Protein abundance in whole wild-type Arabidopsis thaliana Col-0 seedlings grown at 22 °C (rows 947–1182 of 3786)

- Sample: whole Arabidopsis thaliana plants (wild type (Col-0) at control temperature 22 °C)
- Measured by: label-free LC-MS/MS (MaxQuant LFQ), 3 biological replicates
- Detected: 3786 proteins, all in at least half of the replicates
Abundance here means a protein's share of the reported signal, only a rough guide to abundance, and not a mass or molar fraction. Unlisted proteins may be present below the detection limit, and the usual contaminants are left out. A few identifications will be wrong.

947. PER33 – Peroxidase 33 [0.018%]
948. ACCT2 – Acetyl-CoA acetyltransferase 2 [0.018%]
949. At3g52300 – ATP synthase subunit d, mitochondrial [0.018%]
950. TRN1 – Transportin-1 [0.018%]
951. NTF2 – Nuclear transport factor 2 [0.018%]
952. FAD6 – Omega-6 fatty acid desaturase, chloroplastic [0.017%]
953. COX2 – Cytochrome c oxidase subunit 2 [0.017%]
954. At1g29880 – Glycine--tRNA ligase, mitochondrial 1 [0.017%]
955. EMB2360 – Glutathione reductase, chloroplastic [0.017%]
956. At4g28440 – Uncharacterized protein At4g28440 [0.017%]
957. GYRBC – DNA gyrase subunit B, chloroplastic [0.017%]
958. CYP20-1 – Peptidyl-prolyl cis-trans isomerase CYP20-1 [0.017%]
959. GASA14 – Gibberellin-regulated protein 14 [0.017%]
960. ACT3/ACT1 – Actin-3 [0.017%]
961. SUS1 – Sucrose synthase 1 [0.017%]
962. At5g25754 – Eukaryotic translation initiation factor 3 subunit L [0.017%]
963. CML13 – Probable calcium-binding protein CML13 [0.017%]
964. UGT73B1 – UDP-glycosyltransferase 73B1 [0.017%]
965. SPDSYN2 – Spermidine synthase 2 [0.017%]
966. CHLG – Chlorophyll synthase, chloroplastic [0.017%]
967. PUMP1 – Mitochondrial uncoupling protein 1 [0.017%]
968. At4g21620 – Glycine-rich protein [0.017%]
969. ALS – Acetolactate synthase, chloroplastic [0.017%]
970. COX6B-1 – Cytochrome c oxidase subunit 6b-1 [0.017%]
971. GRXC2 – Glutaredoxin-C2 [0.017%]
972. At4g38220 – Aminoacylase-1 [0.017%]
973. CATHB2 – Cathepsin B-like protease 2 [0.017%]
974. ABCG36 – ABC transporter G family member 36 [0.017%]
975. LHCB4.3 – Chlorophyll a-b binding protein CP29.3, chloroplastic [0.017%]
976. XYLA – Xylose isomerase [0.017%]
977. GPX6 – Probable phospholipid hydroperoxide glutathione peroxidase 6, mitochondrial [0.017%]
978. NSP4 – Thiohydroximate-O-sulfate sulfur/sulfate-lyase (nitrile-forming) NSP4 [0.017%]
979. OSCA3.1 – Hyperosmolality-gated Ca2+ permeable channel 3.1 [0.017%]
980. At1g17220 – Translation initiation factor IF-2, chloroplastic [0.017%]
981. PLDDELTA – Phospholipase D delta [0.016%]
982. rpl23-A – Large ribosomal subunit protein uL23cz/uL23cy [0.016%]
983. PAG1 – Proteasome subunit alpha type-3 [0.016%]
984. NCL – Sodium/calcium exchanger NCL [0.016%]
985. ALATS – Alanine--tRNA ligase [0.016%]
986. TIF3B1 – Eukaryotic translation initiation factor 3 subunit B [0.016%]
987. BGAL1 – Beta-galactosidase 1 [0.016%]
988. FTSZ2-1 – Cell division protein FtsZ homolog 2-1, chloroplastic [0.016%]
989. At1g52510 – Alpha/beta-Hydrolases superfamily protein [0.016%]
990. SPDSYN1 – Spermidine synthase 1 [0.016%]
991. HBP1 – At1g17100 [0.016%]
992. At3g02730 – Thioredoxin F1, chloroplastic [0.016%]
993. BGAL2 – Beta-galactosidase 2 [0.016%]
994. At1g54500 – At1g54500/F20D21_31 [0.016%]
995. GSA1 – Glutamate-1-semialdehyde 2,1-aminomutase 1, chloroplastic [0.016%]
996. MTHFR2 – Methylenetetrahydrofolate reductase (NADH) 2 [0.016%]
997. CCT6B – T-complex protein 1 subunit zeta 2 [0.016%]
998. RGP1 – UDP-arabinopyranose mutase 1 [0.016%]
999. OVA4 – Tryptophan--tRNA ligase, chloroplastic/mitochondrial [0.016%]
1000. CYP28 – Peptidyl-prolyl cis-trans isomerase CYP28, chloroplastic [0.016%]
1001. At5g08180 – H/ACA ribonucleoprotein complex subunit 2-like protein [0.016%]
1002. At2g21250 – NAD(P)-linked oxidoreductase superfamily protein [0.016%]
1003. RER3 – Protein RETICULATA-RELATED 3, chloroplastic [0.016%]
1004. rpl33 – Large ribosomal subunit protein bL33c [0.016%]
1005. At2g22230 – 3-hydroxyacyl-[acyl-carrier-protein] dehydratase [0.016%]
1006. PIFI – Protein POST-ILLUMINATION CHLOROPHYLL FLUORESCENCE INCREASE, chloroplastic [0.016%]
1007. RPN6 – 26S proteasome non-ATPase regulatory subunit 11 homolog [0.016%]
1008. At1g60710 – Probable aldo-keto reductase 4 [0.016%]
1009. At1g70730 – Probable phosphoglucomutase, cytoplasmic 2 [0.016%]
1010. LTPG1 – Non-specific lipid transfer protein GPI-anchored 1 [0.016%]
1011. PAP26 – Bifunctional purple acid phosphatase 26 [0.016%]
1012. SDR1 – (+)-neomenthol dehydrogenase [0.016%]
1013. SOQ1 – Protein SUPPRESSOR OF QUENCHING 1, chloroplastic [0.016%]
1014. ACX3 – Acyl-coenzyme A oxidase 3, peroxisomal [0.016%]
1015. PER12 – Peroxidase 12 [0.016%]
1016. PBB1 – Proteasome subunit beta type-7-A [0.016%]
1017. CCT1 – T-complex protein 1 subunit alpha [0.016%]
1018. At1g08110 – Lactoylglutathione lyase [0.016%]
1019. RH6 – DEAD-box ATP-dependent RNA helicase 6 [0.016%]
1020. GRF4 – 14-3-3-like protein GF14 phi [0.016%]
1021. RPN2 – Dolichyl-diphosphooligosaccharide--protein glycosyltransferase subunit 2 [0.016%]
1022. CPK3 – Calcium-dependent protein kinase 3 [0.016%]
1023. BGAL4 – Beta-galactosidase 4 [0.016%]
1024. clpP1 – Chloroplastic ATP-dependent Clp protease proteolytic subunit 1 [0.016%]
1025. At3g12390 – Nascent polypeptide-associated complex subunit alpha-like protein 1 [0.016%]
1026. At1g56190 – Phosphoglycerate kinase 2, chloroplastic [0.016%]
1027. CGS1 – Cystathionine gamma-synthase 1, chloroplastic [0.016%]
1028. ATJ2 – Chaperone protein dnaJ 2 [0.016%]
1029. SEC24B – Protein transport protein SEC24 B [0.016%]
1030. SEC31B – Protein transport protein SEC31 homolog B [0.016%]
1031. HHL1 – Protein HHL1, chloroplastic [0.016%]
1032. RABH1B – Ras-related protein RABH1b [0.016%]
1033. At3g23600 – AT3g23600/MDB19_9 [0.016%]
1034. MES2 – Methylesterase 2 [0.016%]
1035. BGLU26 – Beta-glucosidase 26, peroxisomal [0.016%]
1036. PER69 – Peroxidase 69 [0.016%]
1037. PIP2-6 – Probable aquaporin PIP2-6 [0.016%]
1038. At1g42960 – Inner membrane localized protein [0.016%]
1039. ABCI6 – ABC transporter I family member 6, chloroplastic [0.015%]
1040. PFP-BETA1 – Pyrophosphate--fructose 6-phosphate 1-phosphotransferase subunit beta 1 [0.015%]
1041. OST3B – Probable dolichyl-diphosphooligosaccharide--protein glycosyltransferase subunit 3B [0.015%]
1042. ABCI7 – Protein ABCI7, chloroplastic [0.015%]
1043. At5g44320 – Eukaryotic translation initiation factor 3 subunit D [0.015%]
1044. TOL9 – TOM1-like protein 9 [0.015%]
1045. RPS6 – Small ribosomal subunit protein bS6c [0.015%]
1046. BXL4 – Beta-D-xylosidase 4 [0.015%]
1047. CBR2 – NADH-cytochrome b5 reductase-like protein [0.015%]
1048. PAA2 – Proteasome subunit alpha type-6-B [0.015%]
1049. FTSH11 – ATP-dependent zinc metalloprotease FTSH 11, chloroplastic/mitochondrial [0.015%]
1050. At1g14810 – aspartate-semialdehyde dehydrogenase [0.015%]
1051. UMK3 – UMP-CMP kinase 3 [0.015%]
1052. At1g21440 – At1g21440 [0.015%]
1053. RPN8A – 26S proteasome non-ATPase regulatory subunit 7 homolog A [0.015%]
1054. TOC33 – Translocase of chloroplast 33, chloroplastic [0.015%]
1055. CYP19-4 – Peptidyl-prolyl cis-trans isomerase CYP19-4 [0.015%]
1056. At4g29590 – S-adenosyl-L-methionine-dependent methyltransferases superfamily protein [0.015%]
1057. RPS3B – Small ribosomal subunit protein uS3y [0.015%]
1058. At5g24165 – At5g24165 [0.015%]
1059. CRK28 – Cysteine-rich receptor-like protein kinase 28 [0.015%]
1060. At1g22410 – Phospho-2-dehydro-3-deoxyheptonate aldolase [0.015%]
1061. CYT1/At3g55590 – Mannose-1-phosphate guanylyltransferase 1 [0.015%]
1062. AIM1 – Peroxisomal fatty acid beta-oxidation multifunctional protein AIM1 [0.015%]
1063. OHP2 – Light-harvesting complex-like protein OHP2, chloroplastic [0.015%]
1064. PAB4 – Polyadenylate-binding protein 4 [0.015%]
1065. At2g40660 – Nucleic acid-binding, OB-fold-like protein [0.015%]
1066. F22O6_120 – At3g52500 [0.015%]
1067. At2g44640 – Expressed protein [0.015%]
1068. IMPA4 – Importin subunit alpha-4 [0.015%]
1069. T23J7.130 – Aldose 1-epimerase [0.015%]
1070. CYP26-2 – Peptidyl-prolyl cis-trans isomerase CYP26-2, chloroplastic [0.015%]
1071. PDC2 – Pyruvate decarboxylase 2 [0.015%]
1072. At3g58140 – Phenylalanine--tRNA ligase, chloroplastic/mitochondrial [0.015%]
1073. RAPTOR1 – Regulatory-associated protein of TOR 1 [0.015%, found in 2 of 3]
1074. MJC20.18 – Uncharacterized protein At5g42070 [0.015%]
1075. CYP83B1 – Cytochrome P450 83B1 [0.015%]
1076. PDIL1-2 – Protein disulfide isomerase-like 1-2 [0.015%]
1077. ARGAH2 – Arginase 2, chloroplastic/mitochondrial [0.015%]
1078. UGT74D1 – UDP-glycosyltransferase 74D1 [0.015%]
1079. ALDH3H1 – Aldehyde dehydrogenase family 3 member H1 [0.015%]
1080. QCR7-1 – Cytochrome b-c1 complex subunit 7-1, mitochondrial [0.015%]
1081. PCNA – Proliferating cellular nuclear antigen 1 [0.015%]
1082. CCT7 – T-complex protein 1 subunit eta [0.015%]
1083. FKBP13 – Peptidyl-prolyl cis-trans isomerase FKBP13, chloroplastic [0.015%]
1084. DXR – 1-deoxy-D-xylulose 5-phosphate reductoisomerase, chloroplastic [0.015%]
1085. ABCB28 – ABC transporter B family member 28 [0.015%]
1086. PGL3 – 6-phosphogluconolactonase 3, chloroplastic [0.015%]
1087. PGD2 – 6-phosphogluconate dehydrogenase, decarboxylating 2 [0.015%]
1088. FTRA2 – Ferredoxin-thioredoxin reductase subunit A2, chloroplastic [0.015%]
1089. PGRL1A – PGR5-like protein 1A, chloroplastic [0.015%]
1090. OXP1 – 5-oxoprolinase 1 [0.014%]
1091. RH11 – DEAD-box ATP-dependent RNA helicase 11 [0.014%]
1092. F18O21_250 – Potassium transporter [0.014%]
1093. SBP1 – Selenium-binding protein 1 [0.014%]
1094. UBP1C – Oligouridylate-binding protein 1C [0.014%]
1095. At1g01080 – RNA-binding (RRM/RBD/RNP motifs) family protein [0.014%]
1096. PPD6 – PsbP domain-containing protein 6, chloroplastic [0.014%]
1097. RHM1 – Trifunctional UDP-glucose 4,6-dehydratase/UDP-4-keto-6-deoxy-D-glucose 3,5-epimerase/UDP-4-keto-L-rhamnose-reductase RHM1 [0.014%]
1098. PYL1 – Abscisic acid receptor PYL1 [0.014%]
1099. RFS2 – Probable galactinol--sucrose galactosyltransferase 2 [0.014%]
1100. F13G24.260 – Furry [0.014%]
1101. BFRUCT3 – Acid beta-fructofuranosidase 3, vacuolar [0.014%]
1102. BGLU42 – Beta-glucosidase 42 [0.014%]
1103. ALEU – Thiol protease aleurain [0.014%]
1104. PBD2 – Proteasome subunit beta type-2-B [0.014%]
1105. PMM – Phosphomannomutase [0.014%]
1106. DAP1 – AT5g60160/f15l12_20 [0.014%]
1107. WLIM1 – LIM domain-containing protein WLIM1 [0.014%]
1108. At2g05830 – Methylthioribose-1-phosphate isomerase [0.014%]
1109. At2g27680 – At2g27680/F15K20.22 [0.014%]
1110. TAT – Tyrosine aminotransferase [0.014%]
1111. ACS – Acetyl-coenzyme A synthetase, chloroplastic/glyoxysomal [0.014%]
1112. HSP90-7 – Endoplasmin homolog [0.014%]
1113. PPA2 – Soluble inorganic pyrophosphatase 2 [0.014%]
1114. At2g29340 – Tropinone reductase homolog At2g29340 [0.014%]
1115. SAL1 – 3'(2'),5'-bisphosphate nucleotidase 1 [0.014%]
1116. PNSB1 – Photosynthetic NDH subunit of subcomplex B 1, chloroplastic [0.014%]
1117. MFP2 – Peroxisomal fatty acid beta-oxidation multifunctional protein MFP2 [0.014%]
1118. CCT8 – T-complex protein 1 subunit theta [0.014%]
1119. DHQS – 3-dehydroquinate synthase, chloroplastic [0.014%]
1120. DHAR2 – Glutathione S-transferase DHAR2 [0.014%]
1121. PRS4 – Ribose-phosphate pyrophosphokinase 4 [0.014%]
1122. PYRE-F – Uridine 5'-monophosphate synthase [0.014%]
1123. GSH2 – Glutathione synthetase, chloroplastic [0.014%]
1124. PPD5 – PsbP domain-containing protein 5, chloroplastic [0.014%]
1125. SAP1 – Eukaryotic aspartyl protease family protein [0.014%]
1126. At2g30695 – peptidylprolyl isomerase [0.014%]
1127. F26G5_50 – At3g44100 [0.014%]
1128. PCK1 – Phosphoenolpyruvate carboxykinase (ATP) 1 [0.014%]
1129. TIF3F1 – Eukaryotic translation initiation factor 3 subunit F [0.014%]
1130. CBP1 – At2g28790 [0.014%]
1131. KTI5 – Kunitz trypsin inhibitor 5 [0.014%]
1132. At3g28610/At5g17760/At3g28570/… – AAA-ATPase At3g28610 [0.014%]
1133. ANN2 – Annexin D2 [0.014%]
1134. KJC1 – ADP-glucose pyrophosphorylase family protein [0.013%]
1135. At4g32590 – 2Fe-2S ferredoxin-like superfamily protein [0.013%]
1136. ALDH7B4 – Aldehyde dehydrogenase family 7 member B4 [0.013%]
1137. MORF5/MORF6 – Multiple organellar RNA editing factor 5, chloroplastic/mitochondrial [0.013%]
1138. PBF1 – Proteasome subunit beta type-1 [0.013%]
1139. RPS19C – Small ribosomal subunit protein eS19x [0.013%]
1140. CBR1 – NADH--cytochrome b5 reductase 1 [0.013%]
1141. RPL35B – Large ribosomal subunit protein uL29y [0.013%]
1142. PLAT1 – PLAT domain-containing protein 1 [0.013%]
1143. IDH1 – Isocitrate dehydrogenase [NAD] regulatory subunit 1, mitochondrial [0.013%]
1144. RPP2A – Large ribosomal subunit protein P2z [0.013%]
1145. HISN4 – Imidazole glycerol phosphate synthase hisHF, chloroplastic [0.013%]
1146. NAD9 – NADH dehydrogenase [ubiquinone] iron-sulfur protein 3 [0.013%]
1147. HISN1A – ATP phosphoribosyltransferase 1, chloroplastic [0.013%]
1148. LHCA1 – Chlorophyll a-b binding protein 6, chloroplastic [0.013%]
1149. CLPC2 – Chaperone protein ClpC2, chloroplastic [0.013%]
1150. UCRQ-1/UCRQ-2 – Cytochrome b-c1 complex subunit 8-1, mitochondrial [0.013%]
1151. PPD3 – PsbP domain-containing protein 3, chloroplastic [0.013%]
1152. EMB2799 – NAD(P)-binding Rossmann-fold superfamily protein [0.013%]
1153. RPN9B – 26S proteasome non-ATPase regulatory subunit 13 homolog B [0.013%]
1154. BAM2 – Beta-amylase 2, chloroplastic [0.013%]
1155. ECR – Very-long-chain enoyl-CoA reductase [0.013%]
1156. CYTB5-E – Cytochrome b5 isoform E [0.013%]
1157. DL4250W – At4g16450 [0.013%]
1158. ALDH12A1 – Delta-1-pyrroline-5-carboxylate dehydrogenase 12A1, mitochondrial [0.013%]
1159. GLN1-1 – Glutamine synthetase cytosolic isozyme 1-1 [0.013%]
1160. At1g12230 – transaldolase [0.013%]
1161. DAPB1 – 4-hydroxy-tetrahydrodipicolinate reductase 1, chloroplastic [0.013%]
1162. FTSZ1 – Cell division protein FtsZ homolog 1, chloroplastic [0.013%]
1163. CURT1A – Protein CURVATURE THYLAKOID 1A, chloroplastic [0.013%]
1164. RGGA – RGG repeats nuclear RNA binding protein A [0.013%]
1165. At2g45180 – At2g45180 [0.013%]
1166. CP33C – RNA-binding (RRM/RBD/RNP motifs) family protein [0.013%]
1167. KAB1 – Probable voltage-gated potassium channel subunit beta [0.013%]
1168. ATS1 – Glycerol-3-phosphate acyltransferase, chloroplastic [0.013%]
1169. SKS4 – At4g22010 [0.013%]
1170. EIF2B – Eukaryotic translation initiation factor 2 subunit beta [0.013%]
1171. At5g45170 – At5g45170 [0.013%]
1172. PGM2 – Probable 2,3-bisphosphoglycerate-independent phosphoglycerate mutase 2 [0.013%]
1173. PYG7 – Tetratricopeptide repeat domain-containing protein PYG7, chloroplastic [0.013%]
1174. HACL – 2-hydroxyacyl-CoA lyase [0.013%]
1175. RPN10 – 26S proteasome non-ATPase regulatory subunit 4 homolog [0.013%]
1176. REC2 – Protein REDUCED CHLOROPLAST COVERAGE 2 [0.013%]
1177. CARA – Carbamoyl phosphate synthase small chain, chloroplastic [0.013%]
1178. GGT3 – Glutathione hydrolase 3 [0.013%]
1179. At5g08570 – Pyruvate kinase [0.013%]
1180. At5g26710 – Glutamate--tRNA ligase, cytoplasmic [0.013%]
1181. NRS/ER – Bifunctional dTDP-4-dehydrorhamnose 3,5-epimerase/dTDP-4-dehydrorhamnose reductase [0.013%]
1182. At1g06650 – 1-aminocyclopropane-1-carboxylate oxidase homolog 3 [0.013%]